Homo sapiens SLC6A6, Sodium- and chloride-dependent taurine transporter (entries 1 to 151 of 303)

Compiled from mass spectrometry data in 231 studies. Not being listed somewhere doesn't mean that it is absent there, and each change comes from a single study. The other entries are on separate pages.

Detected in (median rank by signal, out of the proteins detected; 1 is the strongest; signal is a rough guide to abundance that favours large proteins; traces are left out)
A549-ACE2 cells (Homo sapiens with Severe acute respiratory syndrome-related coronavirus) [#950 of 5700 (1 study)]
proximal tubular epithelial cells [#1500 of 6400 (1 study)]
U-87 MG cells [#2000 of 5500 (2 studies, 1300 to 2700)]
HFFF2 cells [#2200 of 6700 (1 study)]
trophectoderm-like cells [#2600 of 8600 (1 study)]
LPS141 cells [#2300 of 6600 (1 study)]
iPSC-derived cardiomyocyte differentiation culture [#1900 of 4400 (1 study)]
monocyte-derived macrophages [#2100 of 5100 (2 studies, 1300 to 2800)]
microglia [#2500 of 7200 (1 study)]
RERF-LC-KJ cells [#1700 of 3300 (1 study)]
granulosa cells [#2400 of 5700 (1 study)]
dermal fibroblasts [#2500 of 6100 (2 studies, 2100 to 3000)]
SK-N-BE(2) cells [#2800 of 7600 (1 study)]
DU145 cells [#2600 of 6200 (2 studies, 2000 to 3100)]
induced pluripotent stem cells [#2900 of 7800 (9 studies, middle half 2600 to 3600)]
A549-ACE2 cells [#2600 of 6000 (2 studies, 1000 to 4200)]
embryonic stem cells [#2800 of 7100 (2 studies, 1700 to 3900)]
SW1463 cells [#3200 of 8600 (1 study)]
A549-ACE2 cells (Homo sapiens with Severe acute respiratory syndrome coronavirus 2) [#2700 of 6000 (2 studies, 1100 to 4200)]
hepatocyte-like cells [#2000 of 3300 (1 study)]
A549 cells (Homo sapiens with Influenza B virus) [#2600 of 5300 (1 study)]
platelets [#2200 of 3800 (2 studies, 2000 to 2400)]
temporal artery [#2400 of 4200 (1 study)]
patient-derived tumoroids [#3000 of 6600 (1 study)]
2102Ep cells [#2100 of 3200 (1 study)]
A549 cells [#3200 of 7300 (12 studies, middle half 2500 to 3600)]
HFF-1 cells (Homo sapiens with Monkeypox virus) [#2100 of 3000 (1 study)]
RCC4 cells [#3000 of 6300 (1 study)]
hepatic progenitor cells [#2200 of 3400 (1 study)]
HCCLM3 cells [#3000 of 5800 (1 study)]
osteoblasts [#3400 of 7100 (1 study)]
occipital artery [#2600 of 4200 (1 study)]
HT-1080 cells [#3700 of 8200 (3 studies, 2600 to 4900)]
LM2 cells [#3500 of 7400 (1 study)]
glioma stem cells [#3400 of 7000 (1 study)]
HFF-1 cells [#3000 of 5400 (3 studies, 1900 to 5600)]
kidney cortex [#3300 of 6200 (1 study)]
A549 cells (Homo sapiens with Influenza A virus) [#3900 of 8600 (3 studies, 2400 to 4200)]
ChiPS4 cells [#2600 of 3900 (1 study)]
2-cell embryo [#3300 of 6100 (1 study)]
PSN1 cells [#4000 of 8900 (1 study)]
Kasumi-1 cells [#2900 of 4500 (1 study)]
Huh7 cells [#3700 of 7400 (5 studies, 2900 to 6500)]
OV231 cells [#3700 of 7200 (1 study)]
HepG2 cells [#3700 of 7200 (7 studies, 2900 to 5700)]
U251 cells [#2900 of 4500 (2 studies, 2300 to 3500)]
SW480 cells [#3700 of 6900 (5 studies, 2900 to 5100)]
pericytes [#3600 of 6500 (1 study)]
LS1034 cells [#3900 of 7900 (1 study)]
A673 cells [#3500 of 6300 (1 study)]
CD4+ CAR-T cells [#3200 of 5100 (1 study)]
MDA-MB-231 cells [#3400 of 5700 (9 studies, middle half 2100 to 4300)]
LM3 cells [#3300 of 5300 (1 study)]
K562 cells [#3700 of 6600 (8 studies, middle half 3100 to 4800)]
NCI-H2030 cells [#3600 of 6200 (1 study)]
BT-549 cells [#3900 of 7200 (2 studies, 2700 to 5100)]
HT-29 cells [#4500 of 9400 (2 studies, 4400 to 4500)]
A549 cells (Homo sapiens with Human adenovirus C serotype 5) [#3500 of 5600 (1 study)]
fibroblasts [#4000 of 7600 (1 study)]
Hs 578T cells [#3500 of 5800 (1 study)]
Ramos cells [#3800 of 6700 (2 studies, 3400 to 4200)]
NB1 cells [#4200 of 8300 (2 studies, 3400 to 5000)]
CD4+ T cells [#4100 of 7700 (2 studies, 3500 to 4700)]
myocardium [#3600 of 6000 (1 study)]
blastocyst [#3600 of 5800 (1 study)]
CD8+ CAR-T cells [#3800 of 6400 (1 study)]
BT-20 cells [#4300 of 8100 (1 study)]
mesangial cells [#3900 of 6800 (1 study)]
IMR-90 cells [#4100 of 7500 (1 study)]
pericytes (Homo sapiens with Human immunodeficiency virus 1 with Severe acute respiratory syndrome coronavirus 2) [#3900 of 6500 (1 study)]
A375 cells [#3800 of 6400 (6 studies, 3100 to 5300)]
astrocytes [#3600 of 5600 (1 study)]
pericytes (Homo sapiens with Severe acute respiratory syndrome coronavirus 2) [#3900 of 6500 (1 study)]
EA.hy926 cells [#4300 of 7900 (2 studies, 4100 to 4500)]
H1299 cells [#4200 of 7500 (2 studies, 4000 to 4400)]
SK-MEL-2 cells [#3900 of 6600 (1 study)]
T-REx-293 cells [#4700 of 8900 (1 study)]
hESC-derived organoids [#4200 of 7200 (1 study)]
MFM223 and MDA-MB-231 cells [#4100 of 6900 (1 study)]
HEK293T cells [#4200 of 7300 (4 studies, 3500 to 6400)]
astrocytes (Homo sapiens with Severe acute respiratory syndrome coronavirus 2) [#3700 of 5600 (1 study)]
KM12SM cells [#4100 of 6700 (1 study)]
A375R cells [#3800 of 5600 (1 study)]
cultured cancer cells [#4600 of 8300 (1 study)]
Huh7 cells (Homo sapiens with MERS coronavirus) [#4200 of 6900 (1 study)]
HAP1 cells [#4300 of 7000 (3 studies, 4000 to 5400)]
Jurkat cells [#4500 of 7500 (3 studies, 3800 to 6000)]
MIA PaCa-2 cells [#4800 of 8600 (1 study)]
Ishikawa cells [#4300 of 6800 (1 study)]
astrocytes (Homo sapiens with Human immunodeficiency virus 1 with Severe acute respiratory syndrome coronavirus 2) [#3900 of 5600 (1 study)]
SH-SY5Y cells [#4800 of 8400 (1 study)]
GAMG cells [#4500 of 7400 (1 study)]
T47D cells [#4400 of 6900 (1 study)]
1BR3-hTERT cells [#4600 of 7400 (1 study)]
SUM159PT cells [#4500 of 7200 (1 study)]
MCF-7 cells [#4700 of 7700 (8 studies, middle half 3300 to 5200)]
Mast97 cells [#5100 of 8700 (1 study)]
BE(2)-C cells [#4700 of 7400 (1 study)]
iPSC-derived macrophages [#5200 of 9100 (1 study)]
KM12 cells [#4500 of 6700 (1 study)]
iPSC-derived cardiomyocytes [#5100 of 8800 (2 studies, 4500 to 5700)]
kidney tubular epithelial cells [#5300 of 9200 (1 study)]
jejunal enteroids [#4500 of 6700 (1 study)]
SNU-C5 cells [#5000 of 8000 (1 study)]
MCF10A cells [#5100 of 8300 (2 studies, 3900 to 6300)]
renal proximal tubular epithelial cells (Homo sapiens with BK polyomavirus) [#4900 of 7500 (1 study)]
aortic endothelial cells [#5200 of 8600 (1 study)]
brain endothelial cells [#5200 of 8500 (1 study)]
kidney endothelial cells [#5200 of 8500 (1 study)]
SNU-C5 cells (Homo sapiens with Escherichia coli) [#5400 of 9100 (1 study)]
SaOS-2 cells [#4800 of 7000 (1 study)]
A-498 cells [#4900 of 7400 (1 study)]
HFFF2 cells (Homo sapiens with Human betaherpesvirus 5) [#4700 of 6800 (1 study)]
renal proximal tubular epithelial cells [#5000 of 7500 (1 study)]
MEL202 R625G-DEG cells [#5100 of 7900 (1 study)]
OCI-Ly1 cells [#5200 of 7900 (1 study)]
MAST109 cells [#5600 of 8700 (1 study)]
lung endothelial cells [#5500 of 8500 (1 study)]
induced neurons [#5300 of 7600 (1 study)]
embryoid bodies [#6000 of 9500 (1 study)]
U2OS cells [#5800 of 8700 (3 studies, 4500 to 5900)]
HUVEC [#6000 of 8900 (2 studies, 5900 to 6100)]
KCNR cells [#5900 of 8700 (1 study)]
HCT116 cells [#6000 of 8700 (3 studies, 4200 to 7400)]
liver endothelial cells [#5900 of 8400 (1 study)]
HEK293 cells [#6100 of 8700 (3 studies, 3100 to 6300)]
SK-MEL-28 cells [#6800 of 11000 (1 study)]
1321N1 cells [#7000 of 11000 (1 study)]

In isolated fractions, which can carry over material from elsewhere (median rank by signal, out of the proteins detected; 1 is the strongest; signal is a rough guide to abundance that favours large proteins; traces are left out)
A549 cells, early endosomes (Homo sapiens with Influenza A virus) [#160 of 7400 (1 study)]
T128 cells, cell surface [#100 of 2800 (1 study)]
A549 cells, late endosomes (Homo sapiens with Influenza A virus) [#200 of 7200 (1 study)]
BJAB cells, cell surface [#120 of 940 (1 study)]
HFFF-TERT fibroblasts, cell surface [#180 of 1900 (2 studies, 170 to 180)]
myeloma cell lines, cell surface [#140 of 850 (1 study)]
SH-SY5Y cells, cell surface [#240 of 2300 (1 study)]
REH cells, cell surface [#260 of 2300 (1 study)]
ARH-77 cells, cell surface [#280 of 2500 (1 study)]
PANC-1 cells, cell surface [#220 of 1400 (1 study)]
KOPN-8 cells, cell surface [#310 of 2100 (1 study)]
B-ALL cell lines, cell surface [#200 of 750 (1 study)]
RPMI 8226 cells, cell surface [#450 of 2900 (2 studies, 270 to 640)]
pancreatic stellate cells, cell surface [#400 of 1800 (1 study)]
AMO-1 cells, cell surface [#530 of 2600 (1 study)]
brain microvascular endothelial cells, extracellular vesicles [#410 of 1500 (1 study)]
L363 cells, cell surface [#700 of 3000 (1 study)]
BEL-1 cells, cell surface [#640 of 2300 (1 study)]
EBV B lymphoblastoid cells, cell surface [#700 of 2700 (1 study)]
TOM-1 cells, cell surface [#660 of 2300 (1 study)]
RS4;11 cells, cell surface [#740 of 2600 (1 study)]
IMR-5 cells, plasma membrane [#1200 of 4500 (1 study)]
Jurkat cells, extracellular vesicles [#1300 of 4600 (1 study)]